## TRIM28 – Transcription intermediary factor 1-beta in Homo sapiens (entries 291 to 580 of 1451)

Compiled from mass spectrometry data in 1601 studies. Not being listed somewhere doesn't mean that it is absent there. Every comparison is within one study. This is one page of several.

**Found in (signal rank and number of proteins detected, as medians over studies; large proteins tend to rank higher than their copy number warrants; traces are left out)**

  brain organoids (Homo sapiens with Oropouche virus) [no. 190 of 5200 (1 study)]
  Merkel cell carcinoma xenograft tumor (Homo sapiens with Mus musculus) [no. 280 of 11000 (1 study)]
  MNT-1 cells [no. 200 of 5800 (2 studies, 110 to 300)]
  HGEK-16 gingival keratinocytes (Homo sapiens with Aggregatibacter actinomycetemcomitans) [no. 160 of 3300 (1 study)]
  K562 cells [no. 210 of 5900 (24 studies, middle half 160 to 250)]
  MFM223 and MDA-MB-231 cells [no. 230 of 6900 (1 study)]
  naive B cells [no. 160 of 3300 (2 studies, 86 to 230)]
  ECRF24 cells [no. 160 of 3300 (1 study)]
  HEK293T cells [no. 190 of 4700 (50 studies, middle half 140 to 240)]
  dermal microvascular endothelial cells [no. 220 of 6700 (2 studies, 220 to 230)]
  prostate cancer cells [no. 180 of 4500 (4 studies, 49 to 400)]
  peripheral blood leukemia cells [no. 210 of 5600 (3 studies, 150 to 230)]
  iPSC-derived dopaminergic neurons [no. 260 of 8800 (1 study)]
  B cells [no. 150 of 2900 (3 studies, 70 to 440)]
  glioblastoma stem cells [no. 150 of 2900 (2 studies, 140 to 160)]
  DLD-1 cells [no. 170 of 3800 (9 studies, middle half 120 to 260)]
  NCI-H1568 cells [no. 240 of 7200 (1 study)]
  A1847 cells [no. 190 of 4400 (1 study)]
  VM-Cub-1 cells [no. 140 of 2400 (1 study)]
  A673 cells [no. 220 of 5900 (2 studies, 64 to 370)]
  lymphoma cell lines [no. 270 of 9100 (1 study)]
  H441 cells [no. 250 of 7600 (3 studies, 190 to 340)]
  KCNR cells [no. 260 of 8700 (1 study)]
  HBEC3-KT cells [no. 190 of 4600 (1 study)]
  SK-BR-3 cells [no. 210 of 5600 (3 studies, 98 to 360)]
  KURAMOCHI cells [no. 200 of 5100 (1 study)]
  OSU-CLL cells [no. 83 of 840 (1 study)]
  iPSC-derived astrocytes (Homo sapiens with JC polyomavirus) [no. 250 of 7600 (1 study)]
  RD cells [no. 250 of 7700 (2 studies, 100 to 400)]
  luminal progenitor cells [no. 220 of 5800 (1 study)]
  iPSC-derived midbrain progenitor cells [no. 240 of 6700 (1 study)]
  HaCaT cells (Homo sapiens with Human alphaherpesvirus 1) [no. 220 of 5800 (1 study)]
  HMy2.C1R cells [no. 260 of 7700 (1 study)]
  colon cancer cells [no. 230 of 6100 (1 study)]
  MIA PaCa-2 cells [no. 210 of 5100 (13 studies, middle half 180 to 300)]
  NB4 cells [no. 200 of 4900 (2 studies, 120 to 290)]
  SF188 cells [no. 150 of 2800 (1 study)]
  A549-ACE2 cells (Homo sapiens with Severe acute respiratory syndrome coronavirus 2) [no. 220 of 5700 (3 studies, 170 to 370)]
  Caki-2 cells [no. 130 of 2100 (2 studies, 120 to 150)]
  liver metastasis [no. 250 of 7000 (1 study)]
  OVCAR-8 cells [no. 230 of 6000 (3 studies, 160 to 230)]
  SeAx cells [no. 170 of 3500 (1 study)]
  ovarian tumor [no. 250 of 7300 (3 studies, 130 to 300)]
  MDA-MB-435 cells [no. 130 of 2000 (1 study)]
  MUTZ-3 cells [no. 190 of 4200 (1 study)]
  ES-2 cells [no. 210 of 4800 (1 study)]
  nasal mucosa [no. 190 of 4000 (1 study)]
  SW1710 cells [no. 150 of 2500 (1 study)]
  OECM-1 cells [no. 240 of 6700 (1 study)]
  HGEK-16 gingival keratinocytes (Homo sapiens with Aggregatibacter aphrophilus) [no. 170 of 3300 (1 study)]
  DKFZ-BT40 cells [no. 220 of 5600 (1 study)]
  Ishikawa cells [no. 220 of 5400 (2 studies, 140 to 300)]
  trophectoderm stem cells [no. 160 of 3000 (1 study)]
  CHLA-266 cells [no. 160 of 2700 (1 study)]
  bladder cancer cell lines [no. 210 of 4900 (1 study)]
  mobilized peripheral blood CD34+ cells [no. 280 of 8300 (1 study)]
  BT-549 cells [no. 230 of 5900 (4 studies, 99 to 460)]
  pancreatic cancer cells [no. 240 of 6300 (3 studies, 220 to 550)]
  NT2 cells [no. 240 of 6100 (2 studies, 86 to 390)]
  imBMEP-A cells [no. 180 of 3500 (1 study)]
  PSN1 cells [no. 290 of 8900 (1 study)]
  SKM-1 cells [no. 240 of 6000 (1 study)]
  cultured breast cell line [no. 260 of 6900 (1 study)]
  H1299 cells [no. 260 of 7300 (3 studies, 180 to 1100)]
  tumor pericytes [no. 230 of 5600 (1 study)]
  HFF-1 cells (Homo sapiens with Human betaherpesvirus 5) [no. 220 of 5100 (1 study)]
  lung tumor [no. 210 of 4700 (5 studies, 180 to 730)]
  iPSC-derived cardioids [no. 210 of 4600 (1 study)]
  H292 cells [no. 130 of 1700 (1 study)]
  N/TERT keratinocytes [no. 220 of 4700 (1 study)]
  ACHN cells [no. 180 of 3400 (1 study)]
  breast cell lines [no. 150 of 2300 (1 study)]
  AML blasts [no. 240 of 5800 (2 studies, 140 to 340)]
  BLM cells [no. 280 of 7700 (1 study)]
  OCI cells [no. 170 of 2900 (1 study)]
  iPSC-derived cardiomyocytes [no. 220 of 4600 (8 studies, middle half 94 to 310)]
  MRC-5 cells (Homo sapiens with Simian adenovirus Y25 with Severe acute respiratory syndrome coronavirus 2) [no. 250 of 5900 (1 study)]
  H460 cells [no. 220 of 4800 (2 studies, 210 to 240)]
  AML cells [no. 250 of 5800 (4 studies, 170 to 550)]
  lymphoblastoid cells [no. 200 of 3600 (2 studies, 190 to 200)]
  iPSC-derived endothelial cells [no. 270 of 6700 (1 study)]
  CD4+CCR6+ T cells [no. 230 of 5000 (1 study)]
  KMS-34 cells [no. 230 of 4700 (1 study)]
  low-grade serous ovarian carcinoma cell lines [no. 250 of 5500 (1 study)]
  NCI-H1650 cells [no. 190 of 3300 (1 study)]
  Jurkat cells [no. 240 of 5000 (20 studies, middle half 150 to 360)]
  bone marrow [no. 210 of 3800 (2 studies, 160 to 250)]
  HT-1080 cells [no. 240 of 5000 (5 studies, 90 to 380)]
  RD cells (Homo sapiens with Enterovirus A71) [no. 170 of 2600 (1 study)]
  SW48 cells [no. 200 of 3400 (1 study)]
  umbilical cord blood [no. 160 of 2200 (1 study)]
  cortical neurons [no. 160 of 2200 (1 study)]
  NBL-S cells [no. 210 of 3900 (1 study)]
  Burkitt lymphoma tumor [no. 240 of 4900 (1 study)]
  ACH-3P cells [no. 170 of 2600 (1 study)]
  SU-DIPGXIII cells [no. 170 of 2600 (1 study)]
  stem cell-derived islets [no. 230 of 4700 (1 study)]
  pleura [no. 250 of 5500 (1 study)]
  NCI-H292 cells [no. 150 of 2000 (1 study)]
  peripheral blood AML blasts [no. 260 of 5500 (1 study)]
  U251 cells [no. 250 of 5400 (3 studies, 78 to 450)]
  HPDE cells [no. 170 of 2500 (1 study)]
  HepAD38 cells [no. 230 of 4400 (1 study)]
  A549 cells [no. 270 of 6200 (33 studies, middle half 220 to 350)]
  hTERT RPE-1 cells [no. 290 of 7100 (3 studies, 280 to 600)]
  pericytes [no. 280 of 6500 (1 study)]
  enteroids [no. 280 of 6300 (1 study)]
  chronic lymphocytic leukemia cells [no. 210 of 3800 (3 studies, 190 to 370)]
  blastocyst [no. 270 of 5800 (1 study)]
  astrocytes [no. 220 of 4000 (3 studies, 220 to 450)]
  HCA2 fibroblasts [no. 160 of 2000 (1 study)]
  A549 cells (Homo sapiens with Simian adenovirus Y25 with Severe acute respiratory syndrome coronavirus 2) [no. 280 of 6400 (1 study)]
  cardiac organoids [no. 260 of 5200 (2 studies, 140 to 380)]
  placental villi [no. 200 of 3200 (1 study)]
  valve interstitial cells [no. 310 of 7600 (1 study)]
  bone marrow leukemic blasts [no. 170 of 2200 (1 study)]
  CaOV3 cells [no. 250 of 5000 (1 study)]
  MEL202 R625G-DEG cells [no. 320 of 7900 (1 study)]
  A431/CCKBR cells [no. 210 of 3500 (1 study)]
  iPSC-derived astrocytes [no. 300 of 6800 (4 studies, 230 to 710)]
  osteosarcoma cells [no. 300 of 7100 (1 study)]
  SEM cells [no. 330 of 8100 (1 study)]
  Panc-1 cells [no. 260 of 5300 (9 studies, middle half 190 to 340)]
  testis [no. 220 of 3900 (2 studies, 160 to 290)]
  OMM2.5 cells [no. 210 of 3400 (1 study)]
  metastatic pancreatic ductal adenocarcinoma tumor [no. 310 of 7000 (1 study)]
  liver sinusoidal endothelial cells [no. 300 of 6800 (1 study)]
  RPTEC/TERT1 cells [no. 210 of 3300 (2 studies, 190 to 240)]
  HUVEC [no. 290 of 6000 (7 studies, 120 to 640)]
  H4 cells [no. 270 of 5100 (1 study)]
  SK-N-BE(2) cells (Homo sapiens with Human alphaherpesvirus 3) [no. 280 of 5600 (1 study)]
  skin tumor [no. 220 of 3500 (2 studies, 130 to 320)]
  colorectal cancer organoids [no. 300 of 6200 (3 studies, 76 to 500)]
  SCaBER cells [no. 280 of 5400 (1 study)]
  hTERT-BJ-5ta fibroblasts [no. 180 of 2300 (1 study)]
  EBC-1 cells [no. 270 of 5000 (2 studies, 190 to 350)]
  OVCAR-3 cells [no. 330 of 7300 (3 studies, 230 to 360)]
  leukemic stem/progenitor cells [no. 340 of 7800 (1 study)]
  BJ-5ta cells [no. 310 of 6400 (1 study)]
  CD8+ T cells [no. 190 of 2400 (4 studies, 130 to 280)]
  BT40 cells [no. 260 of 4600 (1 study)]
  cholangiocytes [no. 340 of 7500 (1 study)]
  NB1 cells [no. 360 of 8300 (2 studies, 200 to 520)]
  hCMEC/D3 cells [no. 290 of 5500 (2 studies, 240 to 340)]
  retinal pigment epithelium [no. 330 of 7100 (1 study)]
  NUGC cells [no. 190 of 2200 (1 study)]
  EGI-1 cells [no. 300 of 5800 (1 study)]
  SK-N-BE(2) cells [no. 320 of 6600 (2 studies, 290 to 360)]
  trophoblast stem cells [no. 290 of 5200 (2 studies, 160 to 410)]
  Ramos cells [no. 270 of 4500 (5 studies, 250 to 400)]
  MOLM-13 cells [no. 280 of 4800 (4 studies, 120 to 420)]
  MDA-MB-436 cells [no. 160 of 1600 (1 study)]
  CD4+ T cells [no. 290 of 5200 (4 studies, 220 to 1000)]
  induced neurons [no. 310 of 5900 (5 studies, 180 to 460)]
  fibroblasts [no. 310 of 5700 (6 studies, 160 to 950)]
  Caco-2 cells [no. 270 of 4500 (7 studies, 150 to 460)]
  MKN cells [no. 190 of 2200 (1 study)]
  kidney tubular epithelial cells [no. 390 of 9200 (1 study)]
  T47D cells [no. 270 of 4300 (8 studies, middle half 180 to 310)]
  HFE cells [no. 170 of 1700 (1 study)]
  H1792 cells [no. 220 of 2900 (1 study)]
  GAMG cells [no. 340 of 7000 (2 studies, 170 to 510)]
  induced hepatocytes [no. 320 of 5900 (1 study)]
  placental villi (Homo sapiens with Zika virus) [no. 230 of 3200 (1 study)]
  prostate cancer organoids [no. 350 of 7100 (1 study)]
  induced regulatory T cells [no. 250 of 3500 (1 study)]
  oral squamous cell carcinoma tissue [no. 170 of 1700 (1 study)]
  dermal lymphatic endothelial cells [no. 290 of 4600 (1 study)]
  OCI-Ly1 cells [no. 380 of 7900 (1 study)]
  HFFF2 cells [no. 350 of 6700 (1 study)]
  MRC-5 cells [no. 250 of 3500 (3 studies, 170 to 550)]
  diffuse intrinsic pontine glioma cells [no. 220 of 2600 (1 study)]
  PL45 cells [no. 210 of 2500 (1 study)]
  A549 cells (Homo sapiens with Severe acute respiratory syndrome coronavirus 2) [no. 280 of 4100 (4 studies, 180 to 420)]
  endothelial colony forming cells [no. 400 of 8300 (1 study)]
  colon organoids [no. 250 of 3300 (3 studies, 160 to 340)]
  THP-1 macrophages [no. 280 of 4000 (10 studies, middle half 240 to 420)]
  CD3+ T cells [no. 240 of 3100 (1 study)]
  brain microvascular endothelial cells [no. 310 of 4900 (5 studies, 210 to 360)]
  AC16 cells [no. 350 of 6500 (2 studies, 170 to 540)]
  CD4+ CAR-T cells [no. 310 of 5100 (1 study)]
  cancer-associated fibroblasts [no. 360 of 6700 (2 studies, 340 to 380)]
  conventional CD4+ T cells [no. 240 of 3000 (1 study)]
  NCI-H2030 cells [no. 340 of 5600 (2 studies, 270 to 400)]
  cervical squamous cell carcinoma cells [no. 360 of 6300 (1 study)]
  MDA-MB-231-LM2 cells [no. 340 of 5600 (1 study)]
  iPSC-derived neural stem cells [no. 180 of 1500 (1 study)]
  transplanted colon organoids [no. 310 of 4700 (1 study)]
  RPMI-8226 cells [no. 320 of 4900 (3 studies, 200 to 340)]
  OV81.2 cells [no. 390 of 7200 (1 study)]
  dental pulp stem cells [no. 300 of 4400 (1 study)]
  breast tumor [no. 280 of 3700 (8 studies, middle half 240 to 370)]
  MM.1S cells [no. 350 of 5600 (8 studies, middle half 270 to 440)]
  midbrain organoids [no. 310 of 4400 (2 studies, 140 to 480)]
  AMO-1 cells [no. 290 of 3900 (2 studies, 240 to 340)]
  MDA-MB-231 cells [no. 300 of 4100 (40 studies, middle half 240 to 440)]
  BT12 cells [no. 230 of 2400 (1 study)]
  differentiated SH-SY5Y cells [no. 170 of 1300 (1 study)]
  internal thoracic artery endothelial cells [no. 260 of 3000 (1 study)]
  C1R cells [no. 220 of 2200 (1 study)]
  HepG2 cells [no. 360 of 5800 (21 studies, middle half 190 to 420)]
  A549-ACE2 cells (Homo sapiens with Severe acute respiratory syndrome-related coronavirus) [no. 360 of 5700 (1 study)]
  A549 cells (Homo sapiens with Influenza B virus) [no. 350 of 5300 (1 study)]
  myotubes [no. 240 of 2500 (3 studies, 210 to 770)]
  SiHa cells (Homo sapiens with Human papillomavirus type 16) [no. 300 of 3900 (1 study)]
  T cells [no. 300 of 3700 (7 studies, 110 to 570)]
  honeycomb cyst airway [no. 290 of 3500 (1 study)]
  SUM159PT cells [no. 360 of 5600 (6 studies, 180 to 600)]
  HT-29 cells [no. 410 of 7100 (6 studies, 130 to 560)]
  PANC-1 and stellate cell co-culture [no. 230 of 2200 (1 study)]
  myospheres [no. 240 of 2500 (1 study)]
  mammary xenograft tumor (Homo sapiens with Mus musculus) [no. 440 of 8100 (1 study)]
  regulatory T cells [no. 280 of 3100 (1 study)]
  SW1463 cells [no. 460 of 8600 (1 study)]
  UMRC-2 cells [no. 250 of 2400 (1 study)]
  ERα-CALUX cells [no. 350 of 4700 (1 study)]
  keratinocytes [no. 320 of 4100 (6 studies, 100 to 550)]
  H1688 cells [no. 240 of 2200 (1 study)]
  H1944 cells [no. 260 of 2700 (1 study)]
  endometrium [no. 330 of 4000 (1 study)]
  stem cell-derived cardiomyocyte aggregates [no. 330 of 4000 (1 study)]
  umbilical vein endothelial cells [no. 330 of 4100 (6 studies, 110 to 700)]
  HD-MB03 cells [no. 340 of 4300 (2 studies, 280 to 400)]
  A549 cells (Homo sapiens with Influenza A virus) [no. 440 of 7100 (4 studies, 220 to 490)]
  bone marrow mesenchymal stem cells [no. 390 of 5500 (2 studies, 380 to 400)]
  hepatic progenitor cells [no. 300 of 3400 (1 study)]
  LX-2 cells [no. 450 of 7300 (2 studies, 210 to 690)]
  Hs 578T cells [no. 400 of 5600 (2 studies, 170 to 620)]
  VL-17A cells [no. 410 of 6100 (1 study)]
  LGG275 astrocytoma cells [no. 390 of 5300 (1 study)]
  HPAC cells [no. 260 of 2400 (3 studies, 260 to 290)]
  THP-1 cells (Homo sapiens with Mycobacterium marinum) [no. 300 of 3100 (1 study)]
  epidermal keratinocytes [no. 290 of 2900 (3 studies, 280 to 900)]
  HK-2 cells [no. 370 of 4600 (2 studies, 270 to 470)]
  DU145 cells [no. 430 of 6200 (2 studies, 400 to 460)]
  pancreatic ductal adenocarcinoma cells [no. 210 of 1400 (1 study)]
  C-33 A cells [no. 200 of 1400 (1 study)]
  synovial membrane [no. 460 of 7000 (1 study)]
  embryo [no. 190 of 1200 (1 study)]
  MCF7-TR cells [no. 200 of 1300 (1 study)]
  SCC61 cells [no. 320 of 3300 (1 study)]
  CuFi-5 cells [no. 340 of 3700 (1 study)]
  bronchial epithelial cells [no. 340 of 3700 (3 studies, 320 to 420)]
  HCC1937 cells [no. 360 of 4100 (1 study)]
  osteoblasts [no. 480 of 7100 (1 study)]
  glioblastoma [no. 330 of 3400 (8 studies, middle half 240 to 430)]
  JSQ-3 cells [no. 320 of 3300 (1 study)]
  air-liquid interface bronchial epithelial cultures (Homo sapiens with Rhinovirus C) [no. 250 of 1900 (1 study)]
  iPSC-derived neural stem cells (Homo sapiens with Dengue virus) [no. 220 of 1500 (1 study)]
  retina [no. 360 of 4100 (2 studies, 230 to 490)]
  high-grade glioma [no. 340 of 3500 (2 studies, 270 to 400)]
  aortic smooth muscle cells [no. 410 of 5300 (1 study)]
  epidermis of skin equivalent [no. 350 of 3700 (1 study)]
  ARPE-19 cells [no. 470 of 6600 (2 studies, 290 to 640)]
  organotypic epidermis [no. 470 of 6700 (1 study)]
  RPE1 cells [no. 320 of 3000 (5 studies, 220 to 720)]
  Caki-1 cells [no. 270 of 2200 (3 studies, 130 to 830)]
  dentate gyrus [no. 410 of 4900 (1 study)]
  olfactory neuroepithelial cells [no. 320 of 2900 (1 study)]
  LPS141 cells [no. 480 of 6600 (1 study)]
  endothelial cells [no. 300 of 2700 (2 studies, 160 to 440)]
  triple-negative breast cancer cells [no. 280 of 2300 (1 study)]
  Huh-7 Lunet cells [no. 310 of 2700 (1 study)]
  meibomian gland carcinoma cells [no. 360 of 3800 (1 study)]
  granulosa cells [no. 380 of 4000 (4 studies, 250 to 730)]
  RCC4 cells [no. 480 of 6300 (1 study)]
  bronchial epithelial cells (Homo sapiens with Severe acute respiratory syndrome-related coronavirus) [no. 450 of 5400 (1 study)]
  glioblastoma tumor [no. 340 of 3100 (1 study)]
  U2OS cells [no. 420 of 4800 (20 studies, middle half 200 to 640)]
  HPAF-II cells [no. 320 of 2700 (3 studies, 280 to 370)]
  nasal epithelium ALI culture [no. 400 of 4300 (1 study)]
  HaCaT cells [no. 290 of 2300 (10 studies, middle half 220 to 370)]
  SaOS-2 cells [no. 450 of 5400 (2 studies, 120 to 790)]
  BPH1 cells [no. 240 of 1600 (1 study)]
  MCF10A cells [no. 360 of 3400 (11 studies, middle half 330 to 450)]
  prostate [no. 320 of 2500 (3 studies, 260 to 320)]
  LN-18 cells [no. 300 of 2300 (1 study)]
  activated CD4+ T cells [no. 370 of 3400 (1 study)]
  tumor-associated macrophages [no. 430 of 4700 (2 studies, 150 to 710)]
  nasal epithelium ALI culture (Homo sapiens with Severe acute respiratory syndrome coronavirus 2) [no. 420 of 4300 (1 study)]
  metastatic tumor [no. 290 of 2100 (1 study)]
  colorectal adenoma [no. 460 of 5200 (2 studies, 350 to 570)]
  IMR-90 cells [no. 550 of 7500 (1 study)]
  colon submucosa/wall [no. 350 of 3000 (1 study)]
  pancreatic tumor epithelium [no. 360 of 3200 (1 study)]
  K029A cells [no. 520 of 6600 (1 study)]
  paraganglioma [no. 380 of 3500 (1 study)]
  SK-N-BE(2)-C cells [no. 440 of 4700 (1 study)]
  SUIT-2 cells [no. 310 of 2300 (2 studies, 270 to 360)]
  pancreatic islets [no. 450 of 4700 (3 studies, 280 to 580)]